# Ig-like domain-containing protein (A0A8W4FKJ9) in Sus scrofa

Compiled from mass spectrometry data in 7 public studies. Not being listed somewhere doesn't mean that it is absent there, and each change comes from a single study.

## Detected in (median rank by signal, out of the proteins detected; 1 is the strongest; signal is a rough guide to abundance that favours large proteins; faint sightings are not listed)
- pancreas — no. 33 of 6000 (1 study)
- fermented sausage (Sus scrofa with Lactococcus lactis) — no. 47 of 1900 (1 study)
- blood serum — no. 26 of 320 (1 study)
- heart — no. 84 of 2400 (1 study)
- lung — no. 280 of 920 (1 study)
- liver — no. 430 of 1900 (1 study)

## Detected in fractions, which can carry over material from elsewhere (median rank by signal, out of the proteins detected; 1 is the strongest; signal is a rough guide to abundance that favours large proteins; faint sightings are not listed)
- gastric parietal cells, stimulation-associated vesicles — no. 82 of 2400 (1 study)
- gastric parietal cells, tubulovesicles — no. 92 of 2400 (1 study)